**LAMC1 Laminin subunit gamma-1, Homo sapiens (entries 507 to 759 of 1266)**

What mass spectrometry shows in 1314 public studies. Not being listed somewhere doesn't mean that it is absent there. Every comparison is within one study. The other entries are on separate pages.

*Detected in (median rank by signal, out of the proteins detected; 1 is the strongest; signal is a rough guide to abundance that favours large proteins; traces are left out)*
- A2780 cells	rank 1900 of 6100 (4 studies, 560 to 2500)
- bronchoalveolar lavage fluid	rank 1100 of 2000 (1 study)
- colorectal adenoma	rank 1700 of 5200 (2 studies, 1300 to 2100)
- Huh-7 Lunet cells	rank 1200 of 2700 (1 study)
- LM3 cells	rank 1700 of 5300 (1 study)
- BEAS-2B cells	rank 1700 of 5100 (2 studies, 1400 to 2000)
- HEK293 cells	rank 1900 of 6500 (38 studies, middle half 1400 to 2700)
- double-positive cells	rank 1800 of 5800 (1 study)
- U2OS cells	rank 1900 of 5900 (16 studies, middle half 1100 to 2600)
- RPE1 cells	rank 1300 of 3000 (5 studies, 320 to 2800)
- iPSC-derived macrophages	rank 2300 of 9100 (1 study)
- intracellular in epithelial cells (Pseudomonas aeruginosa with Homo sapiens)	rank 1600 of 4200 (1 study)
- BPH1 cells	rank 970 of 1600 (1 study)
- Tig120 fibroblasts	rank 1500 of 3500 (1 study)
- OMM2.3 cells	rank 1400 of 3300 (1 study)
- differentiated neural progenitor cells	rank 1900 of 5900 (1 study)
- RKO cells	rank 2100 of 7000 (5 studies, 1300 to 2800)
- T-REx-293 cells	rank 2100 of 7100 (2 studies, 1900 to 2300)
- drain fluid	rank 970 of 1500 (1 study)
- platelets	rank 1500 of 3300 (4 studies, 1300 to 2000)
- THP-1 macrophages	rank 2000 of 6300 (2 studies, 1100 to 2900)
- U251 cells	rank 1900 of 5400 (3 studies, 1100 to 3100)
- SCC61 cells	rank 1500 of 3300 (1 study)
- C-28/I2 cells	rank 1600 of 3800 (1 study)
- VL-17A cells	rank 2000 of 6100 (1 study)
- OVCAR-3 cells	rank 2400 of 8700 (2 studies, 1500 to 3200)
- UPMD2 cells	rank 1500 of 3200 (1 study)
- iPSC-derived midbrain dopaminergic neurons	rank 2100 of 6800 (2 studies, 130 to 4200)
- gastric tumor tissue	rank 1000 of 1500 (1 study)
- NIH:OVCAR-3 cells	rank 1800 of 4900 (1 study)
- HCCLM3 cells	rank 2000 of 5800 (1 study)
- A1847 cells	rank 1800 of 4400 (1 study)
- induced neurons	rank 2200 of 6700 (4 studies, 1000 to 3500)
- low-grade serous ovarian cancer cells	rank 1600 of 3400 (1 study)
- A673 cells	rank 2100 of 5900 (2 studies, 1900 to 2300)
- Ewing sarcoma xenograft tumors (Homo sapiens with Mus musculus)	rank 2000 of 5600 (1 study)
- ES-2 cells	rank 1900 of 4800 (1 study)
- WPMY-1 cells	rank 1500 of 3100 (1 study)
- iPSC-derived cortical neurons	rank 2000 of 5500 (2 studies, 1300 to 2800)
- temporal cortex	rank 1900 of 4800 (2 studies, 1800 to 2000)
- ABC-1 cells	rank 1600 of 3300 (1 study)
- tear fluid	rank 1300 of 2100 (2 studies, 1000 to 1500)
- MelJuSo cells	rank 2000 of 5000 (2 studies, 1200 to 2800)
- HEK293T cells	rank 2200 of 6300 (24 studies, middle half 1500 to 3200)
- VCaP cells	rank 2200 of 6300 (2 studies, 1600 to 2900)
- testis	rank 1800 of 3900 (2 studies, 170 to 3400)
- HCT-15 cells	rank 2200 of 5900 (2 studies, 1600 to 2800)
- prostate cancer cells	rank 2600 of 8400 (2 studies, 740 to 4500)
- granulosa cells	rank 1900 of 4600 (3 studies, 1700 to 2600)
- Merkel cell carcinoma xenograft tumor (Homo sapiens with Mus musculus)	rank 3000 of 11000 (1 study)
- T24 cells	rank 2500 of 7700 (2 studies, 1700 to 3400)
- pelvis bone marrow	rank 2100 of 5500 (1 study)
- A549 cells (Homo sapiens with Influenza B virus)	rank 2100 of 5300 (1 study)
- HSC-6 cells	rank 1700 of 3200 (1 study)
- 2-cell embryo	rank 2300 of 6100 (1 study)
- SK-MEL-147 cells	rank 2600 of 8000 (1 study)
- LN-229 cells	rank 1600 of 2900 (1 study)
- MDA-MB-231 cells	rank 2100 of 5000 (24 studies, middle half 1700 to 2400)
- iPSC-derived neurons	rank 2400 of 6800 (6 studies, 320 to 4300)
- UMRC-2 cells	rank 1400 of 2400 (1 study)
- hepatocytes	rank 2200 of 5200 (1 study)
- Mast97 cells	rank 2800 of 8700 (1 study)
- MEG-01 cells	rank 2600 of 7300 (2 studies, 2300 to 2800)
- HK-2 cells	rank 2000 of 4600 (2 studies, 1200 to 2900)
- OV81.2 cells	rank 2600 of 7200 (1 study)
- MNT-1 cells	rank 2300 of 5800 (2 studies, 1400 to 3200)
- urothelial tumor cells	rank 1900 of 3700 (1 study)
- hESC-derived organoids	rank 2600 of 7200 (1 study)
- pancreatic cancer cells	rank 2400 of 6300 (3 studies, 2200 to 3600)
- JSQ-3 cells	rank 1800 of 3300 (1 study)
- Capan-2 cells	rank 1500 of 2400 (1 study)
- HGEK-16 gingival keratinocytes (Homo sapiens with Aggregatibacter actinomycetemcomitans)	rank 1800 of 3300 (1 study)
- thrombus	rank 1500 of 2300 (1 study)
- MCF7 and T47D cells	rank 2700 of 7400 (1 study)
- HPDE cells	rank 1600 of 2500 (1 study)
- SK-MEL-239 cells	rank 2100 of 4700 (1 study)
- frontal lobe	rank 1700 of 3000 (1 study)
- SH-SY5Y cells	rank 2700 of 7500 (13 studies, middle half 2100 to 3100)
- differentiated neurons	rank 1800 of 3200 (1 study)
- PL45 cells	rank 1600 of 2500 (1 study)
- MCF10A cells	rank 2700 of 7200 (5 studies, 1400 to 4400)
- colon cancer cells	rank 2500 of 6100 (1 study)
- NCI-H2030 cells	rank 2400 of 5600 (2 studies, 1900 to 2800)
- tumor interstitial fluid	rank 1500 of 2200 (1 study)
- 451Lu cells	rank 2000 of 4000 (1 study)
- bronchial epithelial cells (Homo sapiens with Severe acute respiratory syndrome coronavirus 2)	rank 2400 of 5400 (1 study)
- urothelial tumoroids	rank 2000 of 3800 (1 study)
- GP2d cells	rank 2700 of 6700 (1 study)
- cultured adipocytes	rank 2500 of 6000 (1 study)
- A549-ACE2 cells	rank 2500 of 5700 (3 studies, 1100 to 3600)
- EGI-1 cells	rank 2500 of 5800 (1 study)
- SK-N-BE(2) cells (Homo sapiens with Human alphaherpesvirus 3)	rank 2500 of 5600 (1 study)
- HT-1080 cells	rank 2300 of 5000 (5 studies, 590 to 3100)
- vertebra bone marrow	rank 2400 of 5400 (1 study)
- pancreatic β-like cell spheroids	rank 1600 of 2400 (1 study)
- 22Rv1 cells	rank 2500 of 5500 (4 studies, 2200 to 3100)
- MCF7 cells	rank 2700 of 6600 (12 studies, middle half 2100 to 3100)
- keratinocytes	rank 2200 of 4300 (3 studies, 1700 to 2200)
- HMEC-1 cells	rank 1900 of 3300 (1 study)
- HGEK-16 gingival keratinocytes (Homo sapiens with Aggregatibacter aphrophilus with Aggregatibacter actinomycetemcomitans)	rank 1900 of 3300 (1 study)
- MDA-MB-468 cells	rank 3000 of 8200 (2 studies, 2600 to 3500)
- A431 cells	rank 3000 of 8000 (2 studies, 2300 to 3700)
- HT-29 cells	rank 3100 of 8600 (2 studies, 910 to 5400)
- rectal cancer	rank 2100 of 4000 (1 study)
- HGEK-16 gingival keratinocytes (Homo sapiens with Aggregatibacter aphrophilus)	rank 2000 of 3300 (1 study)
- medulla oblongata	rank 1900 of 2900 (1 study)
- KCNR cells	rank 3200 of 8700 (1 study)
- bronchial epithelial cells	rank 2500 of 5500 (1 study)
- HGEK-16 gingival keratinocytes	rank 1900 of 3100 (1 study)
- LS180 cells	rank 3600 of 11000 (1 study)
- SK-N-BE(2) cells	rank 2800 of 6600 (2 studies, 2200 to 3400)
- MM6 cells	rank 2700 of 5900 (1 study)
- A549-ACE2 cells (Homo sapiens with Severe acute respiratory syndrome-related coronavirus)	rank 2600 of 5700 (1 study)
- H1299 cells	rank 3000 of 7500 (2 studies, 1700 to 4400)
- A549-ACE2 cells (Homo sapiens with Severe acute respiratory syndrome coronavirus 2)	rank 2700 of 5700 (3 studies, 1700 to 3500)
- SCC-25 cells	rank 2000 of 3300 (1 study)
- HCT116 cells	rank 2700 of 6000 (22 studies, middle half 2200 to 3300)
- MAST109 cells	rank 3300 of 8700 (1 study)
- bronchial epithelial cells (Homo sapiens with Severe acute respiratory syndrome-related coronavirus)	rank 2700 of 5400 (1 study)
- K029A cells	rank 3000 of 6600 (1 study)
- low-grade serous ovarian carcinoma cell lines	rank 2700 of 5500 (1 study)
- dentate gyrus	rank 2600 of 4900 (1 study)
- mammary xenograft tumor (Homo sapiens with Mus musculus)	rank 3300 of 8100 (1 study)
- iPSC-derived neuronal cells	rank 3200 of 7600 (1 study)
- jejunal mucosa	rank 3000 of 6400 (1 study)
- QBI-293 cells	rank 3100 of 7000 (1 study)
- germinal vesicle oocytes	rank 2900 of 6000 (1 study)
- SNU-387 cells	rank 3000 of 6300 (2 studies, 2000 to 3900)
- Huh1 cells	rank 2900 of 5900 (2 studies, 1100 to 4600)
- glioblastoma tumor	rank 2100 of 3100 (1 study)
- cortical organoids	rank 2600 of 4800 (1 study)
- PC-3 cells	rank 3200 of 6900 (7 studies, 370 to 5000)
- T47D cells	rank 2900 of 5600 (1 study)
- SW480 cells	rank 3300 of 7200 (6 studies, 1000 to 5000)
- cultured cancer cells	rank 3600 of 8300 (1 study)
- DU145 cells	rank 3100 of 6200 (2 studies, 2800 to 3400)
- 143B cells	rank 2700 of 4500 (1 study)
- NCI-H1975 cells	rank 3500 of 7900 (1 study)
- SK-BR-3 cells	rank 3000 of 5600 (1 study)
- HEK293A cells	rank 2700 of 4400 (1 study)
- Kasumi-1 cells	rank 2600 of 4200 (1 study)
- peripheral blood mononuclear cells	rank 3300 of 6500 (2 studies, 2200 to 4400)
- DAOY cells	rank 3200 of 5900 (2 studies, 3100 to 3300)
- PANC-1 cells	rank 3500 of 7200 (4 studies, 1600 to 4200)
- MFM223 and MDA-MB-231 cells	rank 3600 of 6900 (1 study)
- DLD-1 cells	rank 3800 of 7800 (4 studies, 1800 to 4700)
- LS1034 cells	rank 3800 of 7900 (1 study)
- N/TERT keratinocytes	rank 3000 of 4700 (1 study)
- KM12L4a cells	rank 3400 of 5600 (1 study)
- THP-1 cells	rank 3500 of 6100 (3 studies, 2300 to 3800)
- lymphoma cell lines	rank 4300 of 9100 (1 study)
- SNU-C5 cells (Homo sapiens with Escherichia coli)	rank 4300 of 9100 (1 study)
- Mono-Mac-6 cells	rank 3500 of 6000 (1 study)
- MIA PaCa-2 cells	rank 3800 of 6900 (4 studies, 2300 to 5100)
- SNU-C5 cells	rank 4100 of 8000 (1 study)
- HPAF-II cells	rank 3300 of 4900 (1 study)
- SW620 cells	rank 4200 of 7900 (1 study)
- NCI-H292 cells	rank 3600 of 6000 (1 study)
- BT-474 cells	rank 4200 of 7700 (2 studies, 3100 to 5300)
- Ewing sarcoma cells	rank 4100 of 7300 (1 study)
- skin tumor	rank 3900 of 6500 (1 study)
- K562 cells	rank 4500 of 8300 (2 studies, 4100 to 4900)
- LS174T cells	rank 3900 of 6000 (1 study)
- SKM-1 cells	rank 4000 of 6000 (1 study)
- iPSC-derived dopaminergic neurons	rank 4800 of 8800 (1 study)
- OCI-Ly1 cells	rank 4600 of 7900 (1 study)
- bone marrow plasma cells	rank 4000 of 5900 (1 study)
- SW1463 cells	rank 4900 of 8600 (1 study)
- KM12C cells	rank 4400 of 6800 (1 study)
- OCI-AML2 cells	rank 4200 of 6100 (1 study)
- SK-MEL-2 cells	rank 4900 of 8000 (1 study)
- hippocampal graft (Homo sapiens with Mus musculus)	rank 4800 of 7600 (1 study)
- articular chondrocytes	rank 4700 of 7200 (1 study)
- organotypic epidermis	rank 4600 of 6700 (1 study)
- microglia	rank 4900 of 7200 (1 study)
- NCI-H660 cells	rank 6200 of 9500 (1 study)

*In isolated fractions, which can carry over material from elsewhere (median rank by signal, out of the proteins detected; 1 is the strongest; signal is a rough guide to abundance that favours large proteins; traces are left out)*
- medulloblastoma cell lines, extracellular vesicles	rank 2 of 180 (1 study)
- HEK293T cells, culture medium	rank 6 of 1600 (1 study)
- blood vessel organoids, secretome	rank 4 of 510 (1 study)
- induced pluripotent stem cells, culture medium	rank 8 of 1600 (1 study)
- lung cancer cell lines, culture medium	rank 13 of 4100 (1 study)
- PANC-1 cells, extracellular vesicles	rank 12 of 2500 (1 study)
- cancer-associated fibroblasts, culture medium	rank 12 of 2300 (2 studies, 9 to 14)
- cerebral cortex, microvessels	rank 20 of 6100 (1 study)
- glomerulus, extracellular matrix-enriched fraction	rank 9 of 1100 (1 study)
- SW1573 cells, culture medium	rank 9 of 970 (1 study)
- breast fibroblasts, extracellular vesicles	rank 10 of 1100 (1 study)
- brain microvessels, microvessels	rank 12 of 1600 (1 study)
- prefrontal cortex, extracellular matrix	rank 6 of 350 (1 study)
- T-47D cells, extracellular vesicles	rank 10 of 690 (1 study)
- placenta, extracellular matrix	rank 13 of 1100 (1 study)
- cerebellum, extracellular matrix	rank 8 of 390 (1 study)
- cardiac progenitor cells, extracellular vesicles	rank 14 of 960 (2 studies, 8 to 19)
- hippocampus, extracellular matrix	rank 10 of 500 (1 study)
- RL95-2 cells, extracellular vesicles	rank 19 of 1400 (1 study)
- ASC52telo cells, extracellular vesicles	rank 31 of 3700 (1 study)
- MCF-7 cells, extracellular vesicles	rank 23 of 2000 (3 studies, 11 to 45)
- omentum, extracellular matrix	rank 15 of 730 (1 study)
- Expi293F cells, extracellular vesicles	rank 30 of 2900 (1 study)
- WI-26 fibroblasts, culture medium	rank 25 of 2000 (1 study)
- colorectal cancer cell lines, culture medium	rank 36 of 4100 (1 study)
- adipose-derived stem cells, culture medium	rank 15 of 700 (1 study)
- HEK293T cells, extracellular vesicles	rank 28 of 2300 (4 studies, 8 to 180)
- adipocytes, culture medium	rank 23 of 1600 (1 study)
- lung, extracellular matrix	rank 12 of 320 (1 study)
- kidney tubulointerstitium, extracellular matrix-enriched fraction	rank 27 of 1500 (1 study)
- MDA-MB-468 cells, culture medium	rank 35 of 2400 (1 study)
- MDA-MB-231 cells, culture medium	rank 37 of 2700 (3 studies, 21 to 91)
- A549 cells, culture medium	rank 27 of 1400 (3 studies, 10 to 95)
- KM12L4a cells, culture medium	rank 40 of 2700 (1 study)
- mesenchymal stromal cells, extracellular vesicles	rank 36 of 2200 (1 study)
- fibroblasts, culture medium	rank 26 of 970 (2 studies, 20 to 33)
- seminal plasma, extracellular vesicles	rank 24 of 720 (1 study)
- iPSC-derived astrocytes, culture medium	rank 52 of 3100 (1 study)
- stem cells from human exfoliated deciduous teeth, culture medium	rank 44 of 2100 (1 study)
- PC-9 cells, culture medium	rank 10 of 110 (1 study)
- adipocytes, extracellular vesicles	rank 32 of 920 (1 study)
- H2228 cells, culture medium	rank 39 of 1300 (1 study)
- lung, insoluble fraction	rank 41 of 1400 (1 study)
- dental pulp stem cells, culture medium	rank 54 of 2300 (1 study)
- brain tumor, extracellular matrix	rank 21 of 340 (1 study)
- Caco-2 cells, culture medium	rank 54 of 2200 (1 study)
- JEG-3 cells, extracellular vesicles	rank 47 of 1600 (1 study)
- left ventricle, extracellular matrix	rank 16 of 190 (1 study)
- RPE-1 cells, culture medium	rank 24 of 410 (1 study)
- brain microvascular endothelial cells, extracellular vesicles (Homo sapiens with Escherichia coli)	rank 43 of 1200 (1 study)
- HBEC34-KT cells, culture medium	rank 47 of 1400 (1 study)
- HUVEC, culture medium	rank 71 of 3100 (1 study)
- lung scaffold, decellularized extracellular matrix	rank 28 of 480 (1 study)
- NCI-H358 cells in decellularized lung scaffold, extracellular matrix extract (Homo sapiens with Rattus norvegicus)	rank 70 of 3000 (1 study)
- LNCaP cells, extracellular vesicles	rank 80 of 3800 (1 study)
- pancreatic stellate cells, culture medium	rank 60 of 2100 (1 study)
- fimbria, extracellular matrix-enriched fraction	rank 14 of 110 (1 study)
- MRC-5 cells, extracellular vesicles	rank 39 of 860 (2 studies, 23 to 55)
- spinal cord, insoluble fraction	rank 35 of 690 (1 study)
- lung fibroblasts, extracellular matrix	rank 39 of 850 (1 study)
- JEG-3 cells, extracellular vesicles (Homo sapiens with Zika virus)	rank 54 of 1600 (1 study)
- 1411H cells, culture medium	rank 43 of 990 (1 study)
- dermal fibroblasts, culture medium	rank 32 of 540 (3 studies, 19 to 120)
- glioblastoma cells, culture medium	rank 67 of 2300 (2 studies, 59 to 75)
- A431 cells, culture medium	rank 47 of 1100 (1 study)
- adipose-derived mesenchymal stromal cells, culture medium	rank 42 of 870 (4 studies, 14 to 69)
- HS-5 cells, culture medium	rank 63 of 1900 (1 study)
- PANC-1 cells, culture medium	rank 66 of 2000 (2 studies, 47 to 85)
- osteochondral explant culture medium, culture medium	rank 31 of 450 (1 study)
- hTERT-RPE1 cells, culture medium	rank 35 of 540 (1 study)
- endometrial stromal cells, culture medium	rank 38 of 620 (1 study)
- AGS cells, extracellular vesicles	rank 59 of 1400 (1 study)
- LN-229 cells, culture medium	rank 22 of 200 (1 study)
- HEK293T cells, SEC61b-positive ER membrane vesicles	rank 66 of 1700 (1 study)
- parietal cortex, extracellular matrix	rank 41 of 590 (1 study)
- bone marrow mesenchymal stromal cells, culture medium	rank 56 of 1100 (2 studies, 55 to 58)
- HaCaT cells, culture medium	rank 58 of 1100 (3 studies, 54 to 150)